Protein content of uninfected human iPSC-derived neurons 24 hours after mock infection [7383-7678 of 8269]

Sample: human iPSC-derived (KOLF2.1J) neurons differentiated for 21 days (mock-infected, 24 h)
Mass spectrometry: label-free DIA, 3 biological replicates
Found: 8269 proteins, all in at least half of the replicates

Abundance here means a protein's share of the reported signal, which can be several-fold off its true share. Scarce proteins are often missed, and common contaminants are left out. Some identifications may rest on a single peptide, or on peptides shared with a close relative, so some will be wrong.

| Rank | Gene | Description | Share (ppm) | Detected in |
| --- | --- | --- | --- | --- |
| 7383 | MKLN1 | Muskelin | 1.9 | 3/3 |
| 7384 | KIF4A | Chromosome-associated kinesin KIF4A | 1.9 | 3/3 |
| 7385 | NID1 | Nidogen-1 | 1.9 | 3/3 |
| 7386 | ZNF483 | Zinc finger protein 483 | 1.9 | 3/3 |
| 7387 | DYNC2LI1 | Cytoplasmic dynein 2 light intermediate chain 1 | 1.9 | 3/3 |
| 7388 | PHF12 | PHD finger protein 12 | 1.9 | 3/3 |
| 7389 | EPC2 | Enhancer of polycomb homolog 2 | 1.9 | 3/3 |
| 7390 | CALCOCO2 | Calcium-binding and coiled-coil domain-containing protein 2 | 1.9 | 2/3 |
| 7391 | TRIM65 | E3 ubiquitin-protein ligase TRIM65 | 1.9 | 3/3 |
| 7392 | ELP6 | Elongator complex protein 6 | 1.9 | 2/3 |
| 7393 | SMYD4 | Protein-lysine N-methyltransferase SMYD4 | 1.9 | 3/3 |
| 7394 | MAN1C1 | Mannosyl-oligosaccharide 1,2-alpha-mannosidase IC | 1.9 | 3/3 |
| 7395 | KIFC3 | Kinesin-like protein KIFC3 | 1.9 | 3/3 |
| 7396 | ELOVL6 | Very long chain fatty acid elongase 6 | 1.9 | 2/3 |
| 7397 | SLC35E3 | Solute carrier family 35 member E3 | 1.8 | 3/3 |
| 7398 | RRN3 | RNA polymerase I-specific transcription initiation factor RRN3 | 1.8 | 3/3 |
| 7399 | HAGHL | Hydroxyacylglutathione hydrolase-like protein | 1.8 | 3/3 |
| 7400 | UBN2 | Ubinuclein-2 | 1.8 | 2/3 |
| 7401 | INSYN2A | Inhibitory synaptic factor 2A | 1.8 | 3/3 |
| 7402 | PCOLCE2 | Procollagen C-endopeptidase enhancer 2 | 1.8 | 3/3 |
| 7403 | ADAM17 | Disintegrin and metalloproteinase domain-containing protein 17 | 1.8 | 2/3 |
| 7404 | DDX31 | ATP-dependent DNA helicase DDX31 | 1.8 | 2/3 |
| 7405 | SEMA5B | Semaphorin-5B | 1.8 | 3/3 |
| 7406 | SLC4A4 | Electrogenic sodium bicarbonate cotransporter 1 | 1.8 | 3/3 |
| 7407 | ISL2 | Insulin gene enhancer protein ISL-2 | 1.8 | 3/3 |
| 7408 | SLITRK5 | SLIT and NTRK-like protein 5 | 1.8 | 3/3 |
| 7409 | SLC29A4 | Equilibrative nucleoside transporter 4 | 1.8 | 3/3 |
| 7410 | RRAGD | Ras-related GTP-binding protein D | 1.8 | 3/3 |
| 7411 | C1QL1 | C1q-related factor | 1.8 | 3/3 |
| 7412 | ZFP37 | Zinc finger protein 37 homolog | 1.8 | 3/3 |
| 7413 | SC5D | Lathosterol oxidase | 1.8 | 3/3 |
| 7414 | CSMD2 | CUB and sushi domain-containing protein 2 | 1.8 | 3/3 |
| 7415 | B3GALT1 | Beta-1,3-galactosyltransferase 1 | 1.8 | 3/3 |
| 7416 | KDM6A | Lysine-specific demethylase 6A | 1.8 | 3/3 |
| 7417 | ANKRD34A | Ankyrin repeat domain-containing protein 34A | 1.8 | 3/3 |
| 7418 | DTX4 | E3 ubiquitin-protein ligase DTX4 | 1.8 | 2/3 |
| 7419 | PGGT1B | Geranylgeranyl transferase type-1 subunit beta | 1.8 | 2/3 |
| 7420 | USP54 | Ubiquitin carboxyl-terminal hydrolase 54 | 1.8 | 3/3 |
| 7421 | MMP14 | Matrix metalloproteinase-14 | 1.8 | 2/3 |
| 7422 | PDLIM1 | PDZ and LIM domain protein 1 | 1.8 | 3/3 |
| 7423 | AZI2 | 5-azacytidine-induced protein 2 | 1.8 | 2/3 |
| 7424 | THBS3 | Thrombospondin-3 | 1.8 | 2/3 |
| 7425 | PRTG | Protogenin | 1.8 | 3/3 |
| 7426 | STARD3 | StAR-related lipid transfer protein 3 | 1.8 | 3/3 |
| 7427 | JMJD1C | Probable JmjC domain-containing histone demethylation protein 2C | 1.8 | 3/3 |
| 7428 | MAP3K13 | Mitogen-activated protein kinase kinase kinase 13 | 1.8 | 3/3 |
| 7429 | ETV6 | Transcription factor ETV6 | 1.8 | 3/3 |
| 7430 | MKI67 | Proliferation marker protein Ki-67 | 1.8 | 3/3 |
| 7431 | CCNL2 | Cyclin-L2 | 1.8 | 3/3 |
| 7432 | SALL1 | Sal-like protein 1 | 1.8 | 3/3 |
| 7433 | ZNF771 | Zinc finger protein 771 | 1.8 | 3/3 |
| 7434 | FAM53C | Protein FAM53C | 1.8 | 2/3 |
| 7435 | RFTN1 | Raftlin | 1.8 | 3/3 |
| 7436 | TMCC3 | Transmembrane and coiled-coil domain protein 3 | 1.8 | 3/3 |
| 7437 | DYNLT2B | Dynein light chain Tctex-type protein 2B | 1.8 | 2/3 |
| 7438 | ZNF451 | E3 SUMO-protein ligase ZNF451 | 1.8 | 3/3 |
| 7439 | IFNGR1 | Interferon gamma receptor 1 | 1.8 | 3/3 |
| 7440 | MLLT3 | Protein AF-9 | 1.8 | 3/3 |
| 7441 | MIEF2 | Mitochondrial dynamics protein MID49 | 1.8 | 3/3 |
| 7442 | ZSCAN18 | Zinc finger and SCAN domain-containing protein 18 | 1.8 | 3/3 |
| 7443 | BAG4 | BAG family molecular chaperone regulator 4 | 1.8 | 2/3 |
| 7444 | TESK1 | Dual specificity testis-specific protein kinase 1 | 1.8 | 3/3 |
| 7445 | FOXO3 | Forkhead box protein O3 | 1.8 | 3/3 |
| 7446 | XPA | DNA repair protein complementing XP-A cells | 1.8 | 3/3 |
| 7447 | TSPAN2 | Tetraspanin-2 | 1.8 | 3/3 |
| 7448 | PPP2R3C | Serine/threonine-protein phosphatase 2A regulatory subunit B'' subunit gamma | 1.8 | 3/3 |
| 7449 | GKAP1 | G kinase-anchoring protein 1 | 1.8 | 3/3 |
| 7450 | NCOA1 | Nuclear receptor coactivator 1 | 1.8 | 3/3 |
| 7451 | Q6ZSR9 | Uncharacterized protein FLJ45252 | 1.8 | 3/3 |
| 7452 | ZBTB34 | Zinc finger and BTB domain-containing protein 34 | 1.8 | 2/3 |
| 7453 | TCTN3 | Tectonic-3 | 1.8 | 3/3 |
| 7454 | COP1 | E3 ubiquitin-protein ligase COP1 | 1.8 | 3/3 |
| 7455 | RNF145 | RING finger protein 145 | 1.8 | 3/3 |
| 7456 | RWDD2A | RWD domain-containing protein 2A | 1.8 | 3/3 |
| 7457 | HSD3B7 | 3 beta-hydroxysteroid dehydrogenase type 7 | 1.8 | 3/3 |
| 7458 | CNGA3 | Cyclic nucleotide-gated channel alpha-3 | 1.8 | 3/3 |
| 7459 | CEP85 | Centrosomal protein of 85 kDa | 1.8 | 2/3 |
| 7460 | ZNF592 | Zinc finger protein 592 | 1.7 | 3/3 |
| 7461 | TYW1 | S-adenosyl-L-methionine-dependent tRNA 4-demethylwyosine synthase TYW1 | 1.7 | 3/3 |
| 7462 | TOP3A | DNA topoisomerase 3-alpha | 1.7 | 3/3 |
| 7463 | UNKL | Putative E3 ubiquitin-protein ligase UNKL | 1.7 | 3/3 |
| 7464 | TIRAP | Toll/interleukin-1 receptor domain-containing adapter protein | 1.7 | 2/3 |
| 7465 | LOXL1 | Lysyl oxidase homolog 1 | 1.7 | 3/3 |
| 7466 | BAZ1A | Bromodomain adjacent to zinc finger domain protein 1A | 1.7 | 2/3 |
| 7467 | DHDDS | Dehydrodolichyl diphosphate synthase complex subunit DHDDS | 1.7 | 3/3 |
| 7468 | GTF2IRD1 | General transcription factor II-I repeat domain-containing protein 1 | 1.7 | 3/3 |
| 7469 | AP5S1 | AP-5 complex subunit sigma-1 | 1.7 | 3/3 |
| 7470 | TMEM39B | Transmembrane protein 39B | 1.7 | 3/3 |
| 7471 | TMEM168 | Transmembrane protein 168 | 1.7 | 3/3 |
| 7472 | INAFM2 | Putative transmembrane protein INAFM2 | 1.7 | 3/3 |
| 7473 | ZSWIM5 | Zinc finger SWIM domain-containing protein 5 | 1.7 | 2/3 |
| 7474 | KIF22 | Kinesin-like protein KIF22 | 1.7 | 2/3 |
| 7475 | EPHA7 | Ephrin type-A receptor 7 | 1.7 | 3/3 |
| 7476 | MTHFSD | Methenyltetrahydrofolate synthase domain-containing protein | 1.7 | 3/3 |
| 7477 | MED26 | Mediator of RNA polymerase II transcription subunit 26 | 1.7 | 3/3 |
| 7478 | SORL1 | Sortilin-related receptor | 1.7 | 3/3 |
| 7479 | EAPP | E2F-associated phosphoprotein | 1.7 | 3/3 |
| 7480 | C19orf53 | Leydig cell tumor 10 kDa protein homolog | 1.7 | 3/3 |
| 7481 | DNTTIP1 | Deoxynucleotidyltransferase terminal-interacting protein 1 | 1.7 | 2/3 |
| 7482 | ZBTB47/ZNF652 | Zinc finger and BTB domain-containing protein 47 | 1.7 | 3/3 |
| 7483 | FOXRED2 | FAD-dependent oxidoreductase domain-containing protein 2 | 1.7 | 3/3 |
| 7484 | LRRN3 | Leucine-rich repeat neuronal protein 3 | 1.7 | 2/3 |
| 7485 | USF1 | Upstream stimulatory factor 1 | 1.7 | 3/3 |
| 7486 | MED4 | Mediator of RNA polymerase II transcription subunit 4 | 1.7 | 2/3 |
| 7487 | CALCOCO1 | Calcium-binding and coiled-coil domain-containing protein 1 | 1.7 | 3/3 |
| 7488 | ALG14 | UDP-N-acetylglucosamine transferase subunit ALG14 | 1.7 | 3/3 |
| 7489 | CCDC59 | Thyroid transcription factor 1-associated protein 26 | 1.7 | 2/3 |
| 7490 | CHTF18 | Chromosome transmission fidelity protein 18 homolog | 1.7 | 3/3 |
| 7491 | SNUPN | Snurportin-1 | 1.7 | 2/3 |
| 7492 | ARMCX4 | Armadillo repeat-containing X-linked protein 4 | 1.7 | 3/3 |
| 7493 | RNF185 | E3 ubiquitin-protein ligase RNF185 | 1.7 | 2/3 |
| 7494 | DLL4 | Delta-like protein 4 | 1.7 | 3/3 |
| 7495 | FSTL1 | Follistatin-related protein 1 | 1.7 | 3/3 |
| 7496 | BSDC1 | BSD domain-containing protein 1 | 1.7 | 3/3 |
| 7497 | ARSD | Arylsulfatase D | 1.7 | 3/3 |
| 7498 | TYRO3 | Tyrosine-protein kinase receptor TYRO3 | 1.7 | 3/3 |
| 7499 | TET3 | Methylcytosine dioxygenase TET3 | 1.7 | 3/3 |
| 7500 | LIAT1 | Protein LIAT1 | 1.7 | 2/3 |
| 7501 | MED13 | Mediator of RNA polymerase II transcription subunit 13 | 1.7 | 3/3 |
| 7502 | NAB2 | NGFI-A-binding protein 2 | 1.7 | 2/3 |
| 7503 | ZFP30 | Zinc finger protein 30 homolog | 1.7 | 3/3 |
| 7504 | PASK | PAS domain-containing serine/threonine-protein kinase | 1.7 | 3/3 |
| 7505 | ZNF362 | Zinc finger protein 362 | 1.7 | 2/3 |
| 7506 | SCARB1 | Scavenger receptor class B member 1 | 1.7 | 2/3 |
| 7507 | MAN1A1 | Mannosyl-oligosaccharide 1,2-alpha-mannosidase IA | 1.7 | 3/3 |
| 7508 | ALKBH3 | Alpha-ketoglutarate-dependent dioxygenase alkB homolog 3 | 1.7 | 2/3 |
| 7509 | PIGH | Phosphatidylinositol N-acetylglucosaminyltransferase subunit H | 1.7 | 2/3 |
| 7510 | POLA2 | DNA polymerase alpha subunit B | 1.7 | 3/3 |
| 7511 | BAG3 | BAG family molecular chaperone regulator 3 | 1.7 | 3/3 |
| 7512 | SSTR2 | Somatostatin receptor type 2 | 1.7 | 2/3 |
| 7513 | DNAJC14 | DnaJ homolog subfamily C member 14 | 1.7 | 3/3 |
| 7514 | TAF1L/TAF1 | Transcription initiation factor TFIID subunit 1-like | 1.7 | 3/3 |
| 7515 | MOSPD3 | Motile sperm domain-containing protein 3 | 1.7 | 3/3 |
| 7516 | ZNF664 | Zinc finger protein 664 | 1.7 | 3/3 |
| 7517 | TRIP10 | Cdc42-interacting protein 4 | 1.6 | 3/3 |
| 7518 | CHRNA5 | Neuronal acetylcholine receptor subunit alpha-5 | 1.6 | 2/3 |
| 7519 | ZBTB14 | Zinc finger and BTB domain-containing protein 14 | 1.6 | 3/3 |
| 7520 | FBH1 | F-box DNA helicase 1 | 1.6 | 3/3 |
| 7521 | PYGO2 | Pygopus homolog 2 | 1.6 | 3/3 |
| 7522 | ZNF593 | Zinc finger protein 593 | 1.6 | 3/3 |
| 7523 | CHRM2 | Muscarinic acetylcholine receptor M2 | 1.6 | 3/3 |
| 7524 | APH1B | Gamma-secretase subunit APH-1B | 1.6 | 2/3 |
| 7525 | KCNIP1 | A-type potassium channel modulatory protein KCNIP1 | 1.6 | 3/3 |
| 7526 | ZNF35 | Zinc finger protein 35 | 1.6 | 2/3 |
| 7527 | ZNF189 | Zinc finger protein 189 | 1.6 | 3/3 |
| 7528 | PNISR | Arginine/serine-rich protein PNISR | 1.6 | 2/3 |
| 7529 | ZNF668 | Zinc finger protein 668 | 1.6 | 3/3 |
| 7530 | GOLM1 | Golgi membrane protein 1 | 1.6 | 3/3 |
| 7531 | NPRL2 | GATOR1 complex protein NPRL2 | 1.6 | 3/3 |
| 7532 | TERF1 | Telomeric repeat-binding factor 1 | 1.6 | 3/3 |
| 7533 | TPST2 | Protein-tyrosine sulfotransferase 2 | 1.6 | 2/3 |
| 7534 | KIF11 | Kinesin-like protein KIF11 | 1.6 | 3/3 |
| 7535 | WIPF3 | WAS/WASL-interacting protein family member 3 | 1.6 | 3/3 |
| 7536 | ZNF384 | Zinc finger protein 384 | 1.6 | 3/3 |
| 7537 | UBAP1 | Ubiquitin-associated protein 1 | 1.6 | 2/3 |
| 7538 | RUSC2 | AP-4 complex accessory subunit RUSC2 | 1.6 | 3/3 |
| 7539 | C1orf50 | Uncharacterized protein C1orf50 | 1.6 | 3/3 |
| 7540 | MFSD14A | Hippocampus abundant transcript 1 protein | 1.6 | 3/3 |
| 7541 | RNASEH2B | Ribonuclease H2 subunit B | 1.6 | 3/3 |
| 7542 | LENG9 | Leukocyte receptor cluster member 9 | 1.6 | 3/3 |
| 7543 | DNAL1 | Dynein axonemal light chain 1 | 1.6 | 3/3 |
| 7544 | NCAPH | Condensin complex subunit 2 | 1.6 | 3/3 |
| 7545 | POC5 | Centrosomal protein POC5 | 1.6 | 3/3 |
| 7546 | NXNL1 | Nucleoredoxin-like protein 1 | 1.6 | 2/3 |
| 7547 | MSANTD4 | Myb/SANT-like DNA-binding domain-containing protein 4 | 1.6 | 2/3 |
| 7548 | CABLES1 | CDK5 and ABL1 enzyme substrate 1 | 1.6 | 3/3 |
| 7549 | SETX | Probable helicase senataxin | 1.6 | 3/3 |
| 7550 | CDK18 | Cyclin-dependent kinase 18 | 1.6 | 3/3 |
| 7551 | TMEM14B/TMEM14DP | Transmembrane protein 14B | 1.6 | 3/3 |
| 7552 | RPUSD4 | Pseudouridylate synthase RPUSD4, mitochondrial | 1.6 | 2/3 |
| 7553 | SEMA3F | Semaphorin-3F | 1.6 | 3/3 |
| 7554 | ST3GAL2 | CMP-N-acetylneuraminate-beta-galactosamide-alpha-2,3-sialyltransferase 2 | 1.6 | 3/3 |
| 7555 | PCDHA9 | Protocadherin alpha-9 | 1.6 | 3/3 |
| 7556 | PNKD | Probable thioesterase PNKD | 1.6 | 2/3 |
| 7557 | FAM241A | Uncharacterized protein FAM241A | 1.6 | 3/3 |
| 7558 | RLF | Zinc finger protein Rlf | 1.6 | 3/3 |
| 7559 | DCTPP1 | dCTP pyrophosphatase 1 | 1.6 | 2/3 |
| 7560 | CRISPLD1 | Cysteine-rich secretory protein LCCL domain-containing 1 | 1.6 | 2/3 |
| 7561 | BCL2 | Apoptosis regulator Bcl-2 | 1.5 | 3/3 |
| 7562 | LHX5/LHX1 | LIM/homeobox protein Lhx5 | 1.5 | 2/3 |
| 7563 | SEMA3A | Semaphorin-3A | 1.5 | 2/3 |
| 7564 | PCDH11X/PCDH11Y | Protocadherin-11 X-linked | 1.5 | 2/3 |
| 7565 | ZNF644 | Zinc finger protein 644 | 1.5 | 3/3 |
| 7566 | SGCB | Beta-sarcoglycan | 1.5 | 3/3 |
| 7567 | MAVS | Mitochondrial antiviral-signaling protein | 1.5 | 3/3 |
| 7568 | C1GALT1C1 | C1GALT1-specific chaperone 1 | 1.5 | 3/3 |
| 7569 | HBEGF | Proheparin-binding EGF-like growth factor | 1.5 | 3/3 |
| 7570 | GPLD1 | Phosphatidylinositol-glycan-specific phospholipase D | 1.5 | 3/3 |
| 7571 | PFKFB3 | 6-phosphofructo-2-kinase/fructose-2,6-bisphosphatase 3 | 1.5 | 2/3 |
| 7572 | RBMX2 | RNA-binding motif protein, X-linked 2 | 1.5 | 2/3 |
| 7573 | POLR2J | DNA-directed RNA polymerase II subunit RPB11-a | 1.5 | 3/3 |
| 7574 | ADRA2A | Alpha-2A adrenergic receptor | 1.5 | 3/3 |
| 7575 | DIPK2A | Divergent protein kinase domain 2A | 1.5 | 3/3 |
| 7576 | SLC26A2 | Sulfate transporter | 1.5 | 3/3 |
| 7577 | NBEAL1 | Neurobeachin-like protein 1 | 1.5 | 3/3 |
| 7578 | ZNF460 | Zinc finger protein 460 | 1.5 | 3/3 |
| 7579 | POGLUT3 | Protein O-glucosyltransferase 3 | 1.5 | 3/3 |
| 7580 | TYSND1 | Peroxisomal leader peptide-processing protease | 1.5 | 3/3 |
| 7581 | IRF2BP2 | Interferon regulatory factor 2-binding protein 2 | 1.5 | 3/3 |
| 7582 | ASAP3 | Arf-GAP with SH3 domain, ANK repeat and PH domain-containing protein 3 | 1.5 | 3/3 |
| 7583 | CWC25 | Pre-mRNA-splicing factor CWC25 homolog | 1.5 | 2/3 |
| 7584 | PEX10 | Peroxisome biogenesis factor 10 | 1.5 | 2/3 |
| 7585 | BLOC1S6 | Biogenesis of lysosome-related organelles complex 1 subunit 6 | 1.5 | 3/3 |
| 7586 | CASC3 | Protein CASC3 | 1.5 | 3/3 |
| 7587 | GAB1 | GRB2-associated-binding protein 1 | 1.5 | 2/3 |
| 7588 | CERS5 | Ceramide synthase 5 | 1.5 | 3/3 |
| 7589 | CRHR2 | Corticotropin-releasing factor receptor 2 | 1.5 | 3/3 |
| 7590 | CRLF2 | Cytokine receptor-like factor 2 | 1.5 | 3/3 |
| 7591 | ATG4C | Cysteine protease ATG4C | 1.5 | 3/3 |
| 7592 | ZC3H8 | Zinc finger CCCH domain-containing protein 8 | 1.5 | 3/3 |
| 7593 | TVP23A | Golgi apparatus membrane protein TVP23 homolog A | 1.5 | 2/3 |
| 7594 | SHISA7 | Protein shisa-7 | 1.5 | 3/3 |
| 7595 | SDE2 | Splicing regulator SDE2 | 1.5 | 3/3 |
| 7596 | HSF1 | Heat shock factor protein 1 | 1.5 | 3/3 |
| 7597 | RAB11FIP1 | Rab11 family-interacting protein 1 | 1.5 | 3/3 |
| 7598 | ZBTB44 | Zinc finger and BTB domain-containing protein 44 | 1.5 | 3/3 |
| 7599 | LIN7B | Protein lin-7 homolog B | 1.5 | 3/3 |
| 7600 | TMEM74B | Transmembrane protein 74B | 1.5 | 2/3 |
| 7601 | EYA1 | Protein phosphatase EYA1 | 1.5 | 2/3 |
| 7602 | KLHL36 | Kelch-like protein 36 | 1.5 | 3/3 |
| 7603 | C4A/C4B | Complement C4-A | 1.5 | 2/3 |
| 7604 | GPC3 | Glypican-3 | 1.5 | 3/3 |
| 7605 | BAIAP3 | BAI1-associated protein 3 | 1.5 | 2/3 |
| 7606 | RIOK2 | Serine/threonine-protein kinase RIO2 | 1.5 | 3/3 |
| 7607 | PLTP | Phospholipid transfer protein | 1.5 | 2/3 |
| 7608 | CPNE9 | Copine-9 | 1.5 | 3/3 |
| 7609 | TCF12 | Transcription factor 12 | 1.5 | 3/3 |
| 7610 | C6orf120 | UPF0669 protein C6orf120 | 1.5 | 3/3 |
| 7611 | DIPK1A | Divergent protein kinase domain 1A | 1.5 | 3/3 |
| 7612 | SENP6 | Sentrin-specific protease 6 | 1.5 | 3/3 |
| 7613 | NCAPD3 | Condensin-2 complex subunit D3 | 1.5 | 3/3 |
| 7614 | PDZK1 | Na(+)/H(+) exchange regulatory cofactor NHE-RF3 | 1.5 | 3/3 |
| 7615 | PEX19 | Peroxisomal biogenesis factor 19 | 1.5 | 3/3 |
| 7616 | HTATIP2 | Protein HTATIP2 | 1.5 | 2/3 |
| 7617 | PNCK | Calcium/calmodulin-dependent protein kinase type 1B | 1.4 | 2/3 |
| 7618 | SPINDOC | Spindlin interactor and repressor of chromatin-binding protein | 1.4 | 2/3 |
| 7619 | DMAC2 | Distal membrane-arm assembly complex protein 2 | 1.4 | 2/3 |
| 7620 | TRO | Trophinin | 1.4 | 3/3 |
| 7621 | LMO4 | LIM domain transcription factor LMO4 | 1.4 | 3/3 |
| 7622 | FBRSL1 | Fibrosin-1-like protein | 1.4 | 3/3 |
| 7623 | GPRC5C | G-protein coupled receptor family C group 5 member C | 1.4 | 3/3 |
| 7624 | SLC16A14 | Monocarboxylate transporter 14 | 1.4 | 2/3 |
| 7625 | CMTR2 | Cap-specific mRNA (nucleoside-2'-O-)-methyltransferase 2 | 1.4 | 3/3 |
| 7626 | ZNF250 | Zinc finger protein 250 | 1.4 | 3/3 |
| 7627 | USP42 | Ubiquitin carboxyl-terminal hydrolase 42 | 1.4 | 3/3 |
| 7628 | SNX33 | Sorting nexin-33 | 1.4 | 3/3 |
| 7629 | HERPUD1 | Homocysteine-responsive endoplasmic reticulum-resident ubiquitin-like domain member 1 protein | 1.4 | 3/3 |
| 7630 | METAP1D | Methionine aminopeptidase 1D, mitochondrial | 1.4 | 2/3 |
| 7631 | ADAT2 | tRNA-specific adenosine deaminase 2 | 1.4 | 3/3 |
| 7632 | NSD1 | Histone-lysine N-methyltransferase, H3 lysine-36 specific | 1.4 | 3/3 |
| 7633 | TRAK2 | Trafficking kinesin-binding protein 2 | 1.4 | 3/3 |
| 7634 | KCTD13 | BTB/POZ domain-containing adapter for CUL3-mediated RhoA degradation protein 1 | 1.4 | 3/3 |
| 7635 | ZNF195 | Zinc finger protein 195 | 1.4 | 3/3 |
| 7636 | PPP1R13B | Apoptosis-stimulating of p53 protein 1 | 1.4 | 2/3 |
| 7637 | DCAF10 | DDB1- and CUL4-associated factor 10 | 1.4 | 3/3 |
| 7638 | PREX2 | Phosphatidylinositol 3,4,5-trisphosphate-dependent Rac exchanger 2 protein | 1.4 | 3/3 |
| 7639 | BRF2 | Transcription factor IIIB 50 kDa subunit | 1.4 | 3/3 |
| 7640 | TONSL | Tonsoku-like protein | 1.4 | 2/3 |
| 7641 | AGBL5 | Cytosolic carboxypeptidase-like protein 5 | 1.4 | 3/3 |
| 7642 | PAQR7 | Membrane progestin receptor alpha | 1.4 | 3/3 |
| 7643 | ZNF770 | Zinc finger protein 770 | 1.4 | 3/3 |
| 7644 | DLG2 | Disks large homolog 2 | 1.4 | 2/3 |
| 7645 | SLC38A10 | Solute carrier family 38 member 10 | 1.4 | 3/3 |
| 7646 | WRAP73 | WD repeat-containing protein WRAP73 | 1.4 | 2/3 |
| 7647 | TAF1C | TATA box-binding protein-associated factor RNA polymerase I subunit C | 1.4 | 3/3 |
| 7648 | GORAB | RAB6-interacting golgin | 1.4 | 2/3 |
| 7649 | KLF12 | Krueppel-like factor 12 | 1.4 | 2/3 |
| 7650 | PROSER1 | Proline and serine-rich protein 1 | 1.4 | 3/3 |
| 7651 | BEND4 | BEN domain-containing protein 4 | 1.4 | 2/3 |
| 7652 | SYCE3 | Synaptonemal complex central element protein 3 | 1.4 | 2/3 |
| 7653 | ZKSCAN8 | Zinc finger protein with KRAB and SCAN domains 8 | 1.4 | 3/3 |
| 7654 | ABRAXAS1 | BRCA1-A complex subunit Abraxas 1 | 1.4 | 3/3 |
| 7655 | ZSWIM9 | Uncharacterized protein ZSWIM9 | 1.4 | 3/3 |
| 7656 | BBS4 | BBSome complex member BBS4 | 1.4 | 3/3 |
| 7657 | MTF2 | Metal-response element-binding transcription factor 2 | 1.4 | 3/3 |
| 7658 | ANKRD11 | Ankyrin repeat domain-containing protein 11 | 1.4 | 3/3 |
| 7659 | SALL4 | Sal-like protein 4 | 1.4 | 2/3 |
| 7660 | GSTT1 | Glutathione S-transferase theta-1 | 1.4 | 2/3 |
| 7661 | PAAT | ATPase PAAT | 1.4 | 3/3 |
| 7662 | CCNC | Cyclin-C | 1.4 | 3/3 |
| 7663 | PRR14L | Protein PRR14L | 1.4 | 3/3 |
| 7664 | STRADB | STE20-related kinase adapter protein beta | 1.4 | 3/3 |
| 7665 | RELL2 | RELT-like protein 2 | 1.4 | 3/3 |
| 7666 | ENPP1 | Ectonucleotide pyrophosphatase/phosphodiesterase family member 1 | 1.4 | 3/3 |
| 7667 | CACNA1A | Voltage-dependent P/Q-type calcium channel subunit alpha-1A | 1.4 | 3/3 |
| 7668 | JADE3 | Protein Jade-3 | 1.4 | 3/3 |
| 7669 | MGA | MAX gene-associated protein | 1.4 | 3/3 |
| 7670 | HS6ST2 | Heparan-sulfate 6-O-sulfotransferase 2 | 1.4 | 2/3 |
| 7671 | RFXAP | Regulatory factor X-associated protein | 1.4 | 3/3 |
| 7672 | FBXO11 | F-box only protein 11 | 1.4 | 3/3 |
| 7673 | SP4 | Transcription factor Sp4 | 1.4 | 3/3 |
| 7674 | ONECUT1 | Hepatocyte nuclear factor 6 | 1.4 | 3/3 |
| 7675 | ZMAT5 | Zinc finger matrin-type protein 5 | 1.4 | 2/3 |
| 7676 | YJU2B | Probable splicing factor YJU2B | 1.4 | 2/3 |
| 7677 | MPDZ | Multiple PDZ domain protein | 1.4 | 2/3 |
| 7678 | PNMA6A | Paraneoplastic antigen-like protein 6A | 1.4 | 3/3 |